Title: Mus musculus Ldhd – Probable D-lactate dehydrogenase, mitochondrial

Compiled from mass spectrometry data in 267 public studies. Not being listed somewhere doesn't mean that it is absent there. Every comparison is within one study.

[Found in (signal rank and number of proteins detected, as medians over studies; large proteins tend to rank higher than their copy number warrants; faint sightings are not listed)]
- kidney tubules | #38 of 6100 (2 studies, 26 to 51)
- kidney | #150 of 4600 (28 studies, middle half 77 to 280)
- sperm | #220 of 4200 (3 studies, 120 to 770)
- kidney (Mus musculus with Mouse kidney parvovirus) | #240 of 2100 (1 study)
- primary hepatocytes | #380 of 4900 (2 studies, 260 to 500)
- renal proximal tubule cells | #280 of 2000 (1 study)
- visceral adipose tissue | #520 of 6300 (2 studies, 510 to 520)
- glomerulus | #520 of 6100 (5 studies, 91 to 3300)
- kidney glomerulus | #700 of 8800 (1 study)
- hepatocytes | #460 of 3600 (6 studies, 300 to 600)
- kidney cortex | #330 of 1700 (2 studies, 54 to 600)
- liver | #540 of 4500 (94 studies, middle half 420 to 760)
- brown adipose tissue | #600 of 3800 (12 studies, middle half 260 to 960)
- subcutaneous adipose tissue | #940 of 6200 (2 studies, 470 to 1400)
- adipose tissue | #1000 of 6500 (1 study)
- kidney abscess (Mus musculus with Staphylococcus aureus) | #650 of 2100 (1 study)
- glomeruli | #1400 of 9700 (1 study)
- pancreas | #1300 of 7400 (2 studies, 1200 to 1400)
- full-grown oocytes | #840 of 3200 (2 studies, 700 to 970)
- 1-cell embryo | #840 of 2500 (1 study)
- abscess interface (Mus musculus with Staphylococcus aureus) | #850 of 2200 (1 study)
- orthotopic ovarian tumor | #560 of 930 (1 study)
- gastric epithelial cells | #1200 of 4400 (1 study)
- left ventricle | #1300 of 4800 (5 studies, 880 to 2800)
- heart left ventricle | #1300 of 5000 (3 studies, 1200 to 1900)
- oocytes | #780 of 1700 (5 studies, 650 to 1700)
- right ventricle | #1300 of 4800 (4 studies, 1300 to 2600)
- 2-cell embryo | #940 of 2200 (1 study)
- urine | #890 of 2000 (1 study)
- epididymal white adipose tissue | #1400 of 4800 (5 studies, 460 to 2600)
- MIN6 cells | #1600 of 5600 (2 studies)
- mini-oocytes | #1700 of 6000 (1 study)
- oocytes and preimplantation embryos | #1100 of 2600 (1 study)
- gonadal adipose tissue | #1800 of 6400 (1 study)
- mesangial cells | #1400 of 3500 (1 study)
- soleus muscle | #1600 of 4900 (4 studies, 1500 to 1800)
- heart | #1500 of 4100 (22 studies, middle half 1200 to 1900)
- cardiomyocytes | #1500 of 3900 (2 studies, 1200 to 1800)
- skeletal muscle fibers | #1100 of 1800 (1 study)
- astrocytes | #2100 of 6200 (1 study)
- morula | #1800 of 4300 (2 studies, 520 to 3000)
- MII oocytes | #2000 of 5200 (3 studies, 1100 to 2600)
- metaphase II oocytes | #1100 of 1600 (1 study)
- podocytes | #1700 of 3500 (1 study)
- quadriceps muscle | #1800 of 4200 (2 studies, 1600 to 2100)
- stomach | #2500 of 7700 (3 studies, 1400 to 4900)
- 4-cell embryo | #1800 of 3600 (2 studies, 840 to 2700)
- ovary | #2300 of 5900 (1 study)
- gonadal white adipocytes | #2600 of 7600 (1 study)
- late 2-cell embryo | #2200 of 5200 (2 studies, 1900 to 2500)
- skeletal muscle | #1900 of 3800 (5 studies, 830 to 2500)
- right atrium | #2300 of 5500 (2 studies, 2200 to 2400)
- tibialis anterior muscle | #1700 of 3000 (1 study)
- 8-cell embryo | #1900 of 3900 (2 studies, 1000 to 2800)
- glomerular endothelial cells | #2000 of 4000 (1 study)
- gastrocnemius muscle | #2200 of 4700 (2 studies, 2100 to 2200)
- late 1-cell embryo | #2300 of 5200 (2 studies, 2100 to 2500)
- hepatoma cells | #3000 of 8600 (1 study)
- diaphragm | #2500 of 6100 (1 study)
- lung fibroblasts | #2800 of 7100 (1 study)
- muscle | #2000 of 3500 (1 study)
- left atrium | #2500 of 5300 (2 studies, 2400 to 2500)
- Y1 cells | #2100 of 3400 (1 study)
- subcutaneous white adipose tissue | #2800 of 6100 (3 studies, 2300 to 3200)
- heart infarct border zone | #2000 of 2900 (1 study)
- pancreatic islets | #3200 of 7200 (4 studies, 2600 to 4400)
- testis | #2700 of 5200 (5 studies, 130 to 3800)
- spleen | #3600 of 8500 (2 studies, 3000 to 4200)
- aorta | #2600 of 4200 (2 studies, 1800 to 3300)
- KPK cells | #2400 of 3700 (1 study)
- colon epithelial cells | #3500 of 7300 (2 studies, 2800 to 4200)
- KP-1 cells | #2500 of 3600 (1 study)
- colon epithelium (Mus musculus with Citrobacter rodentium) | #3300 of 6300 (1 study)
- naive CD4+ T cells | #3000 of 4500 (1 study)
- striatum | #4100 of 8800 (1 study)
- intestinal epithelial cells | #3800 of 7300 (1 study)
- lung | #4000 of 7900 (1 study)
- colon (Mus musculus with Citrobacter rodentium) | #3300 of 4700 (1 study)
- hypothalamus | #4000 of 6700 (4 studies, 2600 to 4800)
- thalamus | #4900 of 8800 (1 study)
- brain | #5000 of 8900 (4 studies, 4600 to 5600)
- dorsal root ganglion | #5000 of 8800 (2 studies, 4500 to 5500)
- thoracic aorta | #4800 of 7900 (1 study)
- colon | #5100 of 8700 (2 studies, 4300 to 6000)
- cerebral cortex | #4600 of 6600 (3 studies, 2700 to 4700)
- mammary xenograft tumor (Homo sapiens with Mus musculus) | #5100 of 8100 (1 study)
- Hepa 1-6 cells | #5200 of 7800 (1 study)

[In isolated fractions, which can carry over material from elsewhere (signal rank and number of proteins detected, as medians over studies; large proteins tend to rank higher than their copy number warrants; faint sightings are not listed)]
- kidney, mitochondria | #20 of 1100 (2 studies, 18 to 22)
- kidney, nuclear extract | #58 of 7200 (1 study)
- kidney tubular epithelial cells, mitochondria | #120 of 1400 (1 study)
- liver, nuclear extract | #380 of 6500 (1 study)
- liver, mitochondria | #210 of 1800 (8 studies, middle half 150 to 290)
- brown adipose tissue, mitochondria | #240 of 1500 (3 studies, 230 to 280)
- liver, cytoplasm | #580 of 6600 (1 study)
- kidney, integral membranes | #350 of 1700 (1 study)
- liver, extracellular matrix | #570 of 2800 (1 study)
- liver, membranes | #640 of 3500 (1 study)
- kidney, extracted fraction | #650 of 2300 (1 study)
- heart, mitochondria | #760 of 3000 (1 study)
- brain microvessels, microvascular fragments | #1400 of 9100 (1 study)
- primary hepatocytes, culture medium | #790 of 2900 (1 study)
- heart left ventricle, soluble fraction | #1200 of 5500 (1 study)
- mesothelial cells, membranes | #1400 of 6000 (1 study)

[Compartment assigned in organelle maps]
- mitochondrion | liver

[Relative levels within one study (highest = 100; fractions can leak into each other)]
- kidney mitochondria 100, liver mitochondria 9, brown adipose tissue mitochondria 2, heart mitochondria 1
- left ventricle 100, right ventricle 85, right atrium 37, left atrium 27
- kidney 100, skeletal muscle 61, liver 41, heart 38, down to spleen 20
- kidney 100, liver 19, brain 9
- kidney 100, lung 1
- kidney 100, liver 20, brain 6
- kidney 100, liver 11, gonadal adipose tissue 6, subcutaneous white adipose tissue 4, down to brain 1
- fractions of 4T1 cells: 2800 g pellet 100, blebbisomes 43, large extracellular vesicles 30, motile vesicles 23, down to small extracellular vesicles 11

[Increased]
- brain of C57BL/6J mice | 4 weeks vs 1 week of age | 3.1x (n=9)
- brown adipose tissue of mice | Emc3 knockout vs floxed control | 2.1x (n=3)
- kidney of C57BL/6J mice | 4 weeks vs 1 week of age | 8.6x (n=10)
- Slc33a1 knockout KPK mouse lung cancer cells | Slc33a1 knockout with empty vector vs Slc33a1 cDNA add-back | 1.4x (n=3)
- liver of BALB/c nude mice | SEKI melanoma xenograft cachexia vs tumour-free controls, females | 1.3x (n=2)
- liver of male C57BL/6 mice | NPLC0393 vs no NPLC0393, both with CCl4 | 1.3x (n=3)
- liver tissue of adult male C57BL/6N mice on a chow diet | IMT vs vehicle, both on a chow diet | 1.6x (n=3)
- liver tissue of adult male C57BL/6N mice on a high-fat diet | IMT vs vehicle, both on a high-fat diet | 1.9x (n=3)
- liver of C57BL/6J mice | 4 weeks vs 1 week of age | 12x (n=10)
- liver of adult male CD2F1 mice | C26 tumour-bearing cachexia vs PBS control, both vehicle-treated | 1.8x (n=4)
- quiescent primary lung fibroblasts from mice, grown to confluence in culture | 450 mOsm/l medium vs 350 mOsm/l control, both at 37 °C | 1.6x (n=2)
- oocytes isolated from mouse ovaries | postnatal day 5 vs day 2 | 4.8x (n=6)
- oocytes isolated from mouse ovaries | postnatal day 10 vs day 5 | 2x (n=6)
- oocytes isolated from mouse ovaries | postnatal day 15 vs day 10 | 1.9x (n=6)
- primary hepatocytes isolated from liver of adult male C57BL/6NTac mice and 2D-cultured vs liver of adult male C57BL/6NTac mice | 24 h 2D culture of primary hepatocytes vs whole liver | 2.1x (n=8)
- YFP-high sorted Purkinje neurons of mice | Mfn2 knockout vs control, at 8 weeks | 5.7x (n=3)
- quadriceps muscle of young mice | voluntary wheel running vs sedentary, female mice at ZT16 | 1.6x (n=3)
- sciatic nerve of C57BL/6J mice | 14-week-old vs 4-week-old females | 1.7x (n=3)
- striatum of 30-week-old male mice | PolgA mtDNA mutator vs wild type, both sedentary | 1.3x (n=4)
- subcutaneous white adipose tissue of male C57BL/6J mice | cold (5 °C) vs thermoneutral (30 °C), 3 weeks | 3.7x (n=5)
- testes of adult mice | Mov10l1 conditional knockout vs littermate control | 2.8x (n=5)
- testis of six-week-old male C57 mice | NHWD870 (4 mg/kg, 3 weeks) vs untreated | 1.7x (n=3)

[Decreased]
- blastocysts from C57BL/6J female x PWK/PhJ male mice, cultured in vitro from 8-cell embryos vs full-grown oocytes of C57BL/6J female mice | blastocyst vs full-grown oocyte | 14x (n=2)
- crude mitochondrial fraction from brown adipose tissue of adult mice | cold (6 °C) for 24 h vs thermoneutrality (30 °C) | 2x (n=3)
- crude mitochondrial fraction from brown adipose tissue of adult mice | cold (6 °C) for 3 days vs thermoneutrality (30 °C) | 2.7x (n=3)
- crude mitochondrial fraction from brown adipose tissue of adult mice | cold (6 °C) for 7 days vs thermoneutrality (30 °C) | 4.7x (n=3)
- interscapular brown adipose tissue of mice | high-fat diet vs normal chow diet | 2.3x (n=4)
- heart tissue of mice | heterozygous Chchd10 mutant knock-in vs wild type | 1.4x (n=4)
- Percoll-purified mitochondria from hearts of mice | Mterf4 knockout vs control | 1.6x (n=4)
- Percoll-purified mitochondria from hearts of mice | Lrpprc knockout vs control | 1.9x (n=3)
- hearts of mice | Rbm20-R636Q homozygous (DCM) vs wild type, both given PBS | 1.5x (n=4)
- NP-40 soluble fraction of left ventricles of 14-17 week old mice | Rbm20 P635L knock-in vs wild type | 3.3x (n=6)
- NP-40 soluble fraction of left ventricles of 14-17 week old mice | Rbm20 R636Q knock-in vs wild type | 3.1x (n=6)
- kidney of adult mice | unilateral ureteral obstruction vs sham operation | 4.7x (n=5)
- kidney of adult mice | high-fat diet vs standard diet, in wild-type mice | 1.8x (n=4)
- left ventricle of adult mice | high-fat diet, L-NAME and chronic hypoxia vs standard chow diet | 1.6x (n=5)
- mitochondria isolated from liver of adult C3H/HeJ mice | DEN-induced tumor vs saline-treated liver | 1.6x (n=8)
- mitochondria isolated from liver of adult C3H/HeJ mice | DEN-induced tumor vs nontumor tissue of DEN-treated mice | 2.8x (n=9)
- liver of male C57BL/6 mice | CCl4 vs olive oil control | 1.6x (n=3)
- livers of adult female mice after 24 h fasting | hepatocyte Tsc1 knockout vs wild type | 1.3x (n=4)
- liver of mice | liver-specific Lonp1 knockout vs wild type | 1.8x (n=3)
- quiescent primary lung fibroblasts from mice, grown to confluence in culture | 32 °C vs 37 °C, both in 350 mOsm/l medium | 1.5x (n=2)
- oocyte-like cells (mini-oocytes) induced in culture from mouse embryonic stem cells vs fully grown oocytes collected from ovaries of mice | 4F mini-oocytes (day 21) vs in vivo fully grown oocytes | 3.9x (n=3)
- oocyte-like cells (mini-oocytes) induced in culture from mouse embryonic stem cells vs fully grown oocytes collected from ovaries of mice | 8F mini-oocytes (day 21) vs in vivo fully grown oocytes | 2.7x (n=3)
- right ventricle of mice | Pkp2 conditional knockout vs control | 1.6x (n=5)
- right ventricle of adult mice | high-fat diet, L-NAME and chronic hypoxia vs standard chow diet | 2.4x (n=4)
- right ventricle of adult mice | chronic hypoxia added to high-fat diet and L-NAME vs high-fat diet and L-NAME alone | 2x (n=5)
- 24 h urine collections from adult LRP2(fl/fl);apoE-Cre mice | proximal tubule megalin deletion vs Cre-negative control, before cardiac arrest and CPR | 3.2x (n=2)
- visceral white adipose tissue of adult male C57BL/6 mice | high-fat diet in low responders vs control diet | 2x (n=6)

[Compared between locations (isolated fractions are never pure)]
- Mus musculus mitochondria | heart vs brown adipose tissue | 2.2x lower (n=5)
- Mus musculus | heart vs skeletal muscle | 1.5x lower (n=4)
- Mus musculus mitochondria | kidney vs liver | 12x higher (n=5)
- Mus musculus | kidney vs brain | 10x higher (n=2)
- Mus musculus | kidney vs brain | 16x higher (n=2)
- Mus musculus nuclear extract | kidney vs liver, ZT4 | 5.5x higher (n=3)
- Mus musculus nuclear extract | kidney vs liver, ZT7 | 7.9x higher (n=3)
- Mus musculus nuclear extract | kidney vs liver, ZT10 | 2.2x higher (n=3)
- heart tissue of mice | left atrium vs left ventricle | 3.6x lower (n=3)
- Mus musculus mitochondria | liver vs heart | 9.4x higher (n=5)
- Mus musculus | liver vs kidney | 2.2x lower (n=4)
- Mus musculus | liver vs brain | 2x higher (n=2)
- Mus musculus | liver vs brain | 3.3x higher (n=2)
- Mus musculus | lung vs kidney | 2400x lower (n=3)
- Mus musculus nuclear extract | lung vs liver, ZT7 | 50x lower (n=3)
- Mus musculus nuclear extract | lung vs liver, ZT10 | 80x lower (n=3)
- heart tissue of mice | right atrium vs right ventricle | 2.3x lower (n=3)